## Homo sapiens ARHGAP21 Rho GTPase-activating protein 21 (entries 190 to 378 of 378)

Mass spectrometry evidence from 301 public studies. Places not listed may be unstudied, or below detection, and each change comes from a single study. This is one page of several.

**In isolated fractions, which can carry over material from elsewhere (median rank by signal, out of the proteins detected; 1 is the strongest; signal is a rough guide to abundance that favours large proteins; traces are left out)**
fibroblasts, nucleus; no. 2000 of 6600 (1 study)

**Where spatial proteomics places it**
nucleus (UniProt gives Golgi and cell junction); U2OS cells, NCI-H1975 cells, CFBE41o- cells

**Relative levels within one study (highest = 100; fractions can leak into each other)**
HCC70 cells 100, BT-549 cells 80, HCC1569 cells 75, HCC1937 cells 75, down to LCC2 cells 38
HCC1143 cells 100, BT-20 cells 81, HCC38 cells 74, MDA-MB-157 cells 59, down to MCF7 cells 37
HCC2157 cells 100, BT-549 cells 76, HCC1937 cells 64, MDA-MB-231 cells 55, down to MDA-MB-453 cells 42
foreskin fibroblasts 100, embryoid bodies 74, induced pluripotent stem cells 55
MOLT-4 cells 100, SUP-B15 cells 80, Kasumi-2 cells 77, NALM-16 cells 66, down to MN-60 cells 14
RPE1 cells 100, U2OS cells 94, HEK293T cells 64, HCT116 cells 53

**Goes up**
day 43 vs day 0 of differentiation, in human cerebral organoids derived from stem cells: 1.5× (n=4)
day 70 vs day 0 of differentiation, in human cerebral organoids derived from stem cells: 1.8× (n=4)
day 120 vs day 0 of differentiation, in human cerebral organoids derived from stem cells: 1.7× (n=4)
cortical organoids (IDMA medium) vs undifferentiated iPSCs, in 10-week cortical organoids differentiated from human induced pluripotent stem cells vs human induced pluripotent stem cells (UCLiOO017-A-1 line): 12× (n=3)
cortical organoids (BrainPhys medium) vs undifferentiated iPSCs, in 10-week cortical organoids differentiated from human induced pluripotent stem cells vs human induced pluripotent stem cells (UCLiOO017-A-1 line): 5× (n=3)
14 days of differentiation (PBS) vs undifferentiated, in human neural stem cells differentiated in culture for 14 days vs human neural stem cells in culture: 1.7× (n=3)
embryoid bodies vs iPSCs, in embryoid bodies differentiated from human hi12 iPSCs vs human hi12 induced pluripotent stem cells: 1.3× (n=3)
FOXRED1 knockout vs wild type, in human HEK293T cells: 2.1× (n=3)
Ngn2-induced neurons (18 days) vs hiPSCs, in human hiPSC-derived Ngn2-induced neurons vs human hiPSCs: 7.1× (n=2)
day 4 vs day 0 of neuronal differentiation, in H9 human embryonic stem cells differentiating into induced neurons by NGN2 induction: 1.6× (n=2)
day 6 vs day 0 of neuronal differentiation, in H9 human embryonic stem cells differentiating into induced neurons by NGN2 induction: 2.3× (n=2)
day 8 vs day 0 of neuronal differentiation, in H9 human embryonic stem cells differentiating into induced neurons by NGN2 induction: 3× (n=2)
day 10 vs day 0 of neuronal differentiation, in H9 human embryonic stem cells differentiating into induced neurons by NGN2 induction: 3.7× (n=2)
day 12 vs day 0 of neuronal differentiation, in H9 human embryonic stem cells differentiating into induced neurons by NGN2 induction: 4.2× (n=2)
9 days of differentiation vs undifferentiated iPSCs, in human iPSC-derived NGN2-induced glial-free excitatory neurons (igNeurons) differentiated from iPSCs: 4× (n=3)
day 40 neurons vs undifferentiated iPSCs, in human iPSC-derived NGN2-induced glial-free excitatory neurons (igNeurons) differentiated from iPSCs: 4.2× (n=3)
day 7 of neuronal induction vs undifferentiated iPSCs, in human iPSC-derived cells carrying doxycycline-inducible NGN2, cultured feeder-free: 3.4× (n=3)
day 14 of neuronal induction vs undifferentiated iPSCs, in human iPSC-derived cells carrying doxycycline-inducible NGN2, cultured feeder-free: 3.9× (n=3)
day 7 of neuronal differentiation vs undifferentiated iPSCs, in human KOLF2.1J iPSCs differentiated into neurons in culture: 4.5× (n=5)
day 10 of neuronal differentiation vs undifferentiated iPSCs, in human KOLF2.1J iPSCs differentiated into neurons in culture: 6.4× (n=5)
day 14 of neuronal differentiation vs undifferentiated iPSCs, in human KOLF2.1J iPSCs differentiated into neurons in culture: 6.9× (n=5)
day 21 of neuronal differentiation vs undifferentiated iPSCs, in human KOLF2.1J iPSCs differentiated into neurons in culture: 6.8× (n=5)
day 28 of neuronal differentiation vs undifferentiated iPSCs, in human KOLF2.1J iPSCs differentiated into neurons in culture: 6.6× (n=5)
day 5 vs day 3 of doxycycline-induced NGN3 differentiation, in human NGN3-inducible iPSC-derived neurons (NGN3m line) differentiated in culture: quantified only in Day 5 (n=3)
day 11 of differentiation vs day 0 iPSCs, in human Ff-I01 iPSCs differentiated into hepatocyte-like cells in 2D culture: 1.4× (n=3)
MALAT1 knockdown vs negative control, in human LM3 hepatocellular carcinoma cells: 1.5× (n=3)
TGF-β1 vs untreated, in conditioned medium of human LX-2 hepatic stellate cell line: 4.6× (n=4)
MDA-MB-231 triple-negative breast cancer cells vs non-tumorigenic MCF-10A cells, in human MDA-MB-231 breast cancer cells vs human MCF-10A breast epithelial cells: 3.1× (n=9)
radioresistant vs parental (radiosensitive), in human MDA-MB-231 triple-negative breast cancer cells: 1.8× (n=3)
day 8 vs day 0 of neuronal induction, 2D culture, in human ReNcell neural stem cells differentiated into neurons: 1.6× (n=2)
differentiated vs undifferentiated, wild type, in human SH-SY5Y neuroblastoma cells: 1.8× (n=3)
day 60 vs day 40, in intact dorsal forebrain-enriched telencephalic organoids grown from human H9 embryonic stem cells: 1.5× (n=3)

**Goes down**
NDUFB10 knockout vs wild type, in human HEK293T cells: quantified only in wild type (n=3)
MG132 vs DMSO in complete medium, in human HEK293T cells: 1.6× (n=4)
E14 (1 µM, 18 h) vs DMSO, in human MM.1S multiple myeloma cells: 1.5× (n=4)
miR-143 mimic vs scrambled control miRNA, in primary human retinal endothelial cells: 1.7× (n=4)

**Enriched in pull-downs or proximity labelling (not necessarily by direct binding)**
FLAG-RSK3 pull-down vs empty FLAG vector pull-down, in anti-FLAG pull-downs from human 293GP cells: quantified only in FLAG-RSK3 (n=3)
wild-type KRAS PhastID pull-down vs no-bait control, in PhastID proximity-labeling streptavidin pull-downs from human A549 cells: 23× (n=3)
KRAS G12C PhastID pull-down vs no-bait control, in PhastID proximity-labeling streptavidin pull-downs from human A549 cells: 18× (n=3)
KRAS G12D PhastID pull-down vs no-bait control, in PhastID proximity-labeling streptavidin pull-downs from human A549 cells: 13× (n=3)
KRAS G12V PhastID pull-down vs no-bait control, in PhastID proximity-labeling streptavidin pull-downs from human A549 cells: 4.6× (n=3)
biotin vs no biotin in MyrPalm-BirA* cells, in streptavidin pull-downs from human cells expressing MyrPalm-BirA*: quantified only in MyrPalm plus biotin (n=4)
MyrPalm-BirA* with biotin vs non-targeted BirA*, in streptavidin pull-downs from human cells expressing MyrPalm-BirA* vs streptavidin pull-downs from human cells expressing BirA*: quantified only in MyrPalm plus biotin (n=3)
PLK1-3HA pull-down vs control pull-down, in anti-HA pull-downs from human cultured cells arrested in mitosis with nocodazole and treated with BI-2536: quantified only in PLK1-3HA (n=6)
EPHB6-BirA*-FLAG pull-down vs YFP-BirA*-FLAG control, in streptavidin pull-downs from human Flp-In T-REx HEK293 cells expressing BirA* fusion proteins, treated with tetracycline and biotin: 5.7× (n=3)
FLAG-SCRIB pull-down vs control pull-down, in anti-FLAG pull-downs from human HEK293T cells: 4.8× (n=9)
BirA*-LSD1 pull-down vs BirA*-NLS, in streptavidin pull-downs from human HEK293T cells transiently expressing BirA* fusion proteins: 2.6× (n=3)
HDAC1-BirA* pull-down vs BirA*-NLS, in streptavidin pull-downs from human HEK293T cells transiently expressing BirA* fusion proteins: 3.9× (n=3)
BirA*-CoREST1 pull-down vs BirA*-NLS, in streptavidin pull-downs from human HEK293T cells transiently expressing BirA* fusion proteins: 2.6× (n=3)
BirA*-PHF21A pull-down vs BirA*-NLS, in streptavidin pull-downs from human HEK293T cells transiently expressing BirA* fusion proteins: 3.3× (n=3)
miniTurbo-CSNK1G1 (30 min biotin) vs miniTurbo-V5 alone (60 min biotin), in streptavidin pull-downs from human HEK293T cells: quantified only in CK1γ1 bait (n=3)
miniTurbo-CSNK1G3 (30 min biotin) vs miniTurbo-V5 alone (60 min biotin), in streptavidin pull-downs from human HEK293T cells: quantified only in CK1γ3 bait (n=3)
TRMT112-BirA* pull-down vs BirA* alone, in BioID streptavidin pull-downs from human HEK293T cells: 17× (n=5)
TRMT112-BirA* pull-down vs eGFP-BirA*, in BioID streptavidin pull-downs from human HEK293T cells: 4.7× (n=5)
BioID1-LRRK2 pull-down vs BioID1 tag alone, in BioID1 streptavidin pull-downs from human HEK293T cells: 7.1× (n=8)
VPS72 antibody IP vs GFP antibody IP, in native mononucleosome chromatin immunoprecipitates from human HEK293T cells: quantified only in VPS72 IP (n=2)
EPHA2-BirA*-FLAG BioID vs YFP-BirA*-FLAG control, in streptavidin pull-downs from human HEK293 T-REx cells expressing BirA*-FLAG fusions, induced with tetracycline and treated with biotin: 4.9× (n=3)
PRICKLE3 miniTurboID vs miniTurboID alone, in streptavidin pull-downs of biotinylated proteins from human HEK293 T-REx cells expressing miniTurboID-V5: 6× (n=5)
BirA-alpha-catenin pull-down vs BirA empty vector, in streptavidin pull-downs from human Hep3B hepatocellular carcinoma cells expressing doxycycline-induced BirA-tagged proteins: quantified only in BirA-CTNNA1 (n=4)
FLAG-BAD pull-down vs empty vector pull-down, in anti-FLAG pull-downs from human HKE3 colon cancer cells: 2.4× (n=6)
BirA-alpha-catenin pull-down vs BirA empty vector, in streptavidin pull-downs from human HLF hepatocellular carcinoma cells expressing doxycycline-induced BirA-tagged proteins: quantified only in BirA-CTNNA1 (n=3)
GFP-PRICKLE1 pull-down vs GFP alone, in anti-GFP pull-downs from human MDA-MB-231 breast cancer cells stably expressing GFP or GFP-PRICKLE1: quantified only in GFP-PRICKLE1 (n=2)
TurboID-TRIM52 pull-down vs TurboID-EGFP pull-down, both untreated, in streptavidin pull-downs of biotinylated proteins from human RKO cells expressing TurboID-TRIM52 vs streptavidin pull-downs of biotinylated proteins from human RKO cells expressing TurboID-EGFP: 9.6× (n=3)

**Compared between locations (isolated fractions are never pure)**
late vs early endosomes, infected without amphotericin B, in Homo sapiens A549 cells: 2.5× lower (n=3)
fibroblasts vs iPSCs, in Homo sapiens: 1.8× higher (n=3)
foreskin fibroblasts vs H9 embryonic stem cells, in Homo sapiens: 1.3× higher (n=3)
microsomes vs cell lysate, in human HEK293T cells expressing cleavable epitope-tagged SEC61b: 1.4× lower (n=3)
neurites vs somata, wild-type ZNF804A, in Homo sapiens iPSC-derived cortical neurons: 2.2× higher (n=5)
hSYN1::dTomato+ neurons vs SOX2::EGFP+ progenitors at day 40, in Homo sapiens: 1.3× higher (n=3)

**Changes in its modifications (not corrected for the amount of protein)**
K16 acetylation (Q5T5U3): HDAC3 knockout with catalytically inactive HDAC3 vs wild type, in human HAP1 cells: 1.6× higher (n=3)
S1096 phosphorylation (Q5T5U3): vvDD-IL2 vaccinia virus infection vs mock, in human PANC-1 pancreatic carcinoma cells: 1.5× lower (n=4)
S1099 phosphorylation (Q5T5U3): 10% serum (10 min) vs untreated, in human HaCaT cells: 1.9× lower (n=4)
S1099 phosphorylation (Q5T5U3): DYRK1A(WT)-SFB overexpression vs parental, in human RPE-1 retinal pigment epithelial cells: 1.7× lower (n=4)
S1099 phosphorylation (Q5T5U3): kinase-dead DYRK1A(K188R)-SFB vs wild-type DYRK1A-SFB overexpression, in human RPE-1 retinal pigment epithelial cells: 2× higher (n=4)
S1383 phosphorylation (Q5T5U3): 10% serum (10 min) vs untreated, in human HaCaT cells: 3.5× lower (n=4)
S1385 phosphorylation (Q5T5U3): 10% serum (10 min) vs untreated, in human DLD-1 cells: 43× lower (n=4)
S1418 phosphorylation (Q5T5U3): 10% serum (10 min) vs untreated, in human HaCaT cells: 2.5× lower (n=4)
S1432 phosphorylation (Q5T5U3): CRP-XL (10 µg/ml, 5 min) vs resting, in washed blood platelets from healthy adult volunteers: 1.4× lower (n=5)
S1504 phosphorylation (Q5T5U3): MRTX1257 (72 h) vs DMSO, in human NCI-H358 lung cancer cells: 1.4× lower (n=4)
S1504 phosphorylation (Q5T5U3): cisplatin for 24 h vs untreated, V5 control cells, in human OVCAR5 ovarian cancer cells: quantified only in V5 untreated (n=4)
S1514 phosphorylation (Q5T5U3): CT45 siRNA vs control siRNA, carboplatin, in human 59M ovarian cancer cells: 1.8× higher (n=4)
S1514 phosphorylation (Q5T5U3): 10% serum (10 min) vs untreated, in human HaCaT cells: 2.1× lower (n=4)
S1514 phosphorylation (Q5T5U3): 2 µM rosiglitazone vs solvent control, in differentiated human SGBS adipocytes at day 12: 1.7× lower (n=4)
S1514 phosphorylation (Q5T5U3): differentiated adipocytes (solvent) vs preadipocytes, in differentiated human SGBS adipocytes at day 12 vs human SGBS preadipocytes: 3.7× higher (n=4)
S1518 phosphorylation (Q5T5U3): CT45 siRNA vs control siRNA, carboplatin, in human 59M ovarian cancer cells: 1.8× higher (n=4)
S1527 phosphorylation (Q5T5U3): 10% serum (10 min) vs untreated, in human HaCaT cells: 2.4× lower (n=4)
S1546 phosphorylation (Q5T5U3): 10% serum (10 min) vs untreated, in human HaCaT cells: 49× lower (n=4)
S1568 phosphorylation (Q5T5U3): okadaic acid vs untreated, in human retinal pigment epithelial cells: 1.6× lower (n=3)
S1669 phosphorylation (Q5T5U3): bFGF (50 ng/ml, 5 min) vs PBS, both with DMSO pretreatment, in human D425 medulloblastoma cells: 1.4× higher (n=3)
S1669 phosphorylation (Q5T5U3): bFGF (50 ng/ml, 5 min) vs PBS, both with Prostetin pretreatment, in human D425 medulloblastoma cells: 1.4× higher (n=3)
S1669 phosphorylation (Q5T5U3): 10% serum (10 min) vs untreated, in human DLD-1 cells: 1.8× higher (n=4)
S1669 phosphorylation (Q5T5U3): Salmonella infection (30 min) vs uninfected, in human HCT116 cells: 1.9× higher (n=3)
S1669 phosphorylation (Q5T5U3): Salmonella infection (2 h) vs uninfected, in human HCT116 cells: 1.8× higher (n=3)
S1669 phosphorylation (Q5T5U3): cisplatin for 24 h vs untreated, V5 control cells, in human OVCAR5 ovarian cancer cells: 3.1× higher (n=4)
S1669 phosphorylation (Q5T5U3): okadaic acid vs untreated, in human retinal pigment epithelial cells: 1.6× lower (n=3)
S1669 phosphorylation (Q5T5U3): DYRK1B-SFB overexpression (doxycycline, 36 h) vs DYRK1B control line, in human RPE1 epithelial cells: 1.4× lower (n=2)
S1669 phosphorylation (Q5T5U3): MRTX1257 (72 h) vs DMSO, in human SW837 colorectal cancer cells: 1.6× higher (n=4)
S1669 and/or S1672 phosphorylation (Q5T5U3): 2 µM rosiglitazone vs solvent control, in differentiated human SGBS adipocytes at day 12: 2.3× higher (n=4)
S1713 phosphorylation (Q5T5U3): 30 min anti-IgM stimulation vs unstimulated, both with DMSO solvent, in human BL-2 Burkitt lymphoma cells: 2.1× higher (n=2)
S1713 phosphorylation (Q5T5U3): 10% serum (10 min) vs untreated, in human cardiac myocytes (HCM) in culture: 1.8× higher (n=4)
S1713 phosphorylation (Q5T5U3): VEGFA (5 min) vs untreated, in human coronary artery endothelial cells in culture: quantified only in VEGFA 5 min (n=4)
S1713 phosphorylation (Q5T5U3): VEGFA (15 min) vs untreated, in human coronary artery endothelial cells in culture: quantified only in VEGFA 15 min (n=4)
S1713 phosphorylation (Q5T5U3): 10% serum (10 min) vs untreated, in human DLD-1 cells: 3× higher (n=4)
S1713 phosphorylation (Q5T5U3): 10% serum (10 min) vs untreated, in human HaCaT cells: 8.7× higher (n=4)
S1713 phosphorylation (Q5T5U3): 10% serum (10 min) vs untreated, in human MIA PaCa-2 cells: 2.7× higher (n=4)
S1713 phosphorylation (Q5T5U3): 10% serum (10 min) vs untreated, in human ML-1 cells: 3.9× higher (n=4)
S1742 phosphorylation (Q5T5U3): 10% serum (10 min) vs untreated, in human HaCaT cells: 1.6× higher (n=4)
S1742 phosphorylation (Q5T5U3): cisplatin for 24 h vs untreated, V5-CT45 cells, in human OVCAR5 ovarian cancer cells: 1.9× lower (n=4)
S1742 phosphorylation (Q5T5U3): DYRK1B-SFB overexpression (doxycycline, 36 h) vs DYRK1B control line, in human RPE1 epithelial cells: 2.4× lower (n=2)
S1742 phosphorylation (Q5T5U3): 8 days vs 0 min of differentiation, in human pluripotent stem cells differentiating into cerebral organoids: 1.6× higher (n=4)
S1861 phosphorylation (Q5T5U3): hypoxia and glucose deprivation vs normoxia and glucose-replete, in human 5637 bladder cancer cells: 1.6× higher (n=3)
S1861 phosphorylation (Q5T5U3): DYRK1B-SFB overexpression (doxycycline, 36 h) vs DYRK1B control line, in human RPE1 epithelial cells: 1.8× higher (n=2)
S319 phosphorylation (Q5T5U3): 2 µM rosiglitazone vs solvent control, in differentiated human SGBS adipocytes at day 12: 1.7× lower (n=4)
S338 phosphorylation (Q5T5U3): 10% serum (10 min) vs untreated, in human cardiac myocytes (HCM) in culture: 44× higher (n=4)
S370 phosphorylation (Q5T5U3): 10% serum (10 min) vs untreated, in human HaCaT cells: 7.4× lower (n=4)
S443 phosphorylation (Q5T5U3): 10% serum (10 min) vs untreated, in human HaCaT cells: 160× lower (n=4)
S443 phosphorylation (Q5T5U3): 10% serum (10 min) vs untreated, in human MIA PaCa-2 cells: 2× lower (n=4)
S443 phosphorylation (Q5T5U3): 10% serum (10 min) vs untreated, in human ML-1 cells: 84× lower (n=4)
S443 phosphorylation (Q5T5U3): 2 µM rosiglitazone vs solvent control, in differentiated human SGBS adipocytes at day 12: quantified only in solvent (n=4)
S443 phosphorylation (Q5T5U3): differentiated adipocytes (solvent) vs preadipocytes, in differentiated human SGBS adipocytes at day 12 vs human SGBS preadipocytes: quantified only in solvent (n=4)
S459 phosphorylation (Q5T5U3): 10% serum (10 min) vs untreated, in human cardiac myocytes (HCM) in culture: 1.6× lower (n=4)
S459 phosphorylation (Q5T5U3): 10% serum (10 min) vs untreated, in human ML-1 cells: 1.6× lower (n=4)
S459 phosphorylation (Q5T5U3): DYRK1B-SFB overexpression (doxycycline, 36 h) vs DYRK1B control line, in human RPE1 epithelial cells: 1.3× higher (n=2)
S459 phosphorylation (Q5T5U3): 2 µM rosiglitazone vs solvent control, in differentiated human SGBS adipocytes at day 12: 14× lower (n=4)
S459 phosphorylation (Q5T5U3): differentiated adipocytes (solvent) vs preadipocytes, in differentiated human SGBS adipocytes at day 12 vs human SGBS preadipocytes: quantified only in solvent (n=4)
S477 phosphorylation (Q5T5U3): 10% serum (10 min) vs untreated, in human cardiac myocytes (HCM) in culture: 1.6× lower (n=4)
S477 phosphorylation (Q5T5U3): MRTX1257 (24 h) vs DMSO, in human MIA PaCa-2 pancreatic cancer cells: 1.4× higher (n=4)
S483 phosphorylation (Q5T5U3): 10% serum (10 min) vs untreated, in human cardiac myocytes (HCM) in culture: 4.4× higher (n=4)
S483 phosphorylation (Q5T5U3): 10% serum (10 min) vs untreated, in human ML-1 cells: 17× higher (n=4)
S57 phosphorylation (Q5T5U3): 10% serum (10 min) vs untreated, in human cardiac myocytes (HCM) in culture: 4.1× higher (n=4)
S612 phosphorylation (Q5T5U3): 10% serum (10 min) vs untreated, in human DLD-1 cells: 15× higher (n=4)
S612 phosphorylation (Q5T5U3): 10% serum (10 min) vs untreated, in human HaCaT cells: 2.4× lower (n=4)
S612 phosphorylation (Q5T5U3): 14H SGK inhibitor vs DMSO, both with IGF1, in human HEK293 cells: 2× lower (n=3)
S616 phosphorylation (Q5T5U3): HBSS starvation (1 h) vs fed DMEM, in human A549 cells: 2.6× lower (n=6)
S616 phosphorylation (Q5T5U3): 10% serum (10 min) vs untreated, in human HaCaT cells: 3.4× lower (n=4)
S616 phosphorylation (Q5T5U3): Salmonella infection (30 min) vs uninfected, in human HCT116 cells: 2.4× lower (n=3)
S616 phosphorylation (Q5T5U3): Salmonella infection for 2 h vs 30 min, in human HCT116 cells: 1.9× higher (n=3)
S616 phosphorylation (Q5T5U3): 14H SGK inhibitor vs DMSO, both with IGF1, in human HEK293 cells: 2.2× lower (n=3)
S616 phosphorylation (Q5T5U3): 4 days vs 0 min of differentiation, in human pluripotent stem cells differentiating into cerebral organoids: 1.7× lower (n=4)
S623 phosphorylation (Q5T5U3): Prostetin (250 nM, 1 h) vs DMSO, both stimulated with bFGF, in human D425 medulloblastoma cells: 1.6× lower (n=3)
S671 phosphorylation (Q5T5U3): 10% serum (10 min) vs untreated, in human HaCaT cells: 2.5× lower (n=4)
S682 phosphorylation (Q5T5U3): 10% serum (10 min) vs untreated, in human cardiac myocytes (HCM) in culture: 3.3× lower (n=4)
S682 phosphorylation (Q5T5U3): 10% serum (10 min) vs untreated, in human HaCaT cells: 4.5× lower (n=4)
S682 phosphorylation (Q5T5U3): 10% serum (10 min) vs untreated, in human ML-1 cells: 2× lower (n=4)
S703 phosphorylation (Q5T5U3): 10% serum (10 min) vs untreated, in human HepG2 cells: 2.1× lower (n=4)
S743 phosphorylation (Q5T5U3): 10% serum (10 min) vs untreated, in human cardiac myocytes (HCM) in culture: 2.9× lower (n=4)
S755 phosphorylation (Q5T5U3): 10% serum (10 min) vs untreated, in human DLD-1 cells: 7.2× higher (n=4)
S857 phosphorylation (Q5T5U3): 2 µM rosiglitazone vs solvent control, in differentiated human SGBS adipocytes at day 12: 3.1× lower (n=4)
S857 phosphorylation (Q5T5U3): differentiated adipocytes (solvent) vs preadipocytes, in differentiated human SGBS adipocytes at day 12 vs human SGBS preadipocytes: 3.6× higher (n=4)
S862 phosphorylation (Q5T5U3): 2 µM rosiglitazone vs solvent control, in differentiated human SGBS adipocytes at day 12: 6× lower (n=4)
S862 phosphorylation (Q5T5U3): differentiated adipocytes (solvent) vs preadipocytes, in differentiated human SGBS adipocytes at day 12 vs human SGBS preadipocytes: 10× higher (n=4)
S881 phosphorylation (Q5T5U3): hypoxia and glucose deprivation vs normoxia and glucose-replete, in human 5637 bladder cancer cells: 1.8× higher (n=3)
S881 phosphorylation (Q5T5U3): monkeypox virus infection (12 h) vs mock, in human foreskin fibroblast HFF-1 cells: 2.2× higher (n=5)
S881 phosphorylation (Q5T5U3): brigatinib (2.5 µM, 24 h) vs untreated, in human OVCAR-8 ovarian cancer cells: 1.6× lower (n=3)
S881 phosphorylation (Q5T5U3): MRTX1257 (24 h) vs DMSO, in human SW837 colorectal cancer cells: 1.7× lower (n=4)
S881 phosphorylation (Q5T5U3): 10 µM L41 (72 h) vs untreated, in human U251 glioblastoma cells: 1.9× higher (n=4)
S924 phosphorylation (Q5T5U3): 30 min anti-IgM stimulation vs unstimulated, both with DMSO solvent, in human BL-2 Burkitt lymphoma cells: 1.7× higher (n=2)
S924 phosphorylation (Q5T5U3): VEGFA (15 min) vs untreated, in human coronary artery endothelial cells in culture: 4× higher (n=4)
S924 phosphorylation (Q5T5U3): 10% serum (10 min) vs untreated, in human DLD-1 cells: 2.3× higher (n=4)
S924 phosphorylation (Q5T5U3): MRTX1257 (24 h) vs DMSO, in human NCI-H358 lung cancer cells: 2.3× lower (n=4)
S924 phosphorylation (Q5T5U3): 10% serum (10 min) vs untreated, in human HaCaT cells: 4.2× higher (n=4)
S924 phosphorylation (Q5T5U3): glucagon vs vehicle, in human hepatocellular carcinoma cells, phosphopeptide-enriched: 2.6× higher (n=4)
S924 phosphorylation (Q5T5U3): cardiac progenitor cell EVs (30 min) vs PBS, in human HMEC-1 microvascular endothelial cells: 2.4× higher (n=3)
S924 phosphorylation (Q5T5U3): calcium ionophore-derived EVs (30 min) vs PBS, in human HMEC-1 microvascular endothelial cells: 1.8× higher (n=3)
S924 phosphorylation (Q5T5U3): 10% serum (10 min) vs untreated, in human MIA PaCa-2 cells: 2.1× higher (n=4)
S924 phosphorylation (Q5T5U3): cisplatin for 24 h vs untreated, V5 control cells, in human OVCAR5 ovarian cancer cells: 1.7× lower (n=4)
S924 phosphorylation (Q5T5U3): vvDD-IL2 vaccinia virus infection vs mock, in human PANC-1 pancreatic carcinoma cells: 1.6× higher (n=4)
S924 phosphorylation (Q5T5U3): 2 µM rosiglitazone vs solvent control, in differentiated human SGBS adipocytes at day 12: 1.9× lower (n=4)
T1702 phosphorylation (Q5T5U3): 10% serum (10 min) vs untreated, in human cardiac myocytes (HCM) in culture: 2.8× lower (n=4)
T1702 phosphorylation (Q5T5U3): 10% serum (10 min) vs untreated, in human ML-1 cells: 1.8× lower (n=4)
T1860 phosphorylation (Q5T5U3): DYRK1B-SFB overexpression (doxycycline, 36 h) vs DYRK1B control line, in human RPE1 epithelial cells: 2.1× higher (n=2)
T234 phosphorylation (Q5T5U3): 10% serum (10 min) vs untreated, in human cardiac myocytes (HCM) in culture: 1.6× lower (n=4)
T234 phosphorylation (Q5T5U3): 10% serum (10 min) vs untreated, in human DLD-1 cells: 1.7× lower (n=4)
T234 phosphorylation (Q5T5U3): 10% serum (10 min) vs untreated, in human HaCaT cells: 4.6× lower (n=4)
T317 phosphorylation (Q5T5U3): DYRK1B-SFB overexpression (doxycycline, 36 h) vs DYRK1B control line, in human RPE1 epithelial cells: 1.4× higher (n=2)
T601 phosphorylation (Q5T5U3): 10% serum (10 min) vs untreated, in human cardiac myocytes (HCM) in culture: 4× lower (n=4)
T747 phosphorylation (Q5T5U3): 4 days vs 0 min of differentiation, in human pluripotent stem cells differentiating into cerebral organoids: 1.5× lower (n=4)
Y303 phosphorylation (Q5T5U3): 10% serum (10 min) vs untreated, in human ML-1 cells: 2× lower (n=4)
Y756 phosphorylation (Q5T5U3): 10% serum (10 min) vs untreated, in human cardiac myocytes (HCM) in culture: 4.4× higher (n=4)
Y756 phosphorylation (Q5T5U3): 10% serum (10 min) vs untreated, in human ML-1 cells: 17× higher (n=4)
Y889 phosphorylation (Q5T5U3): brigatinib (2.5 µM, 24 h) vs untreated, in human OVCAR-8 ovarian cancer cells: 1.6× lower (n=3)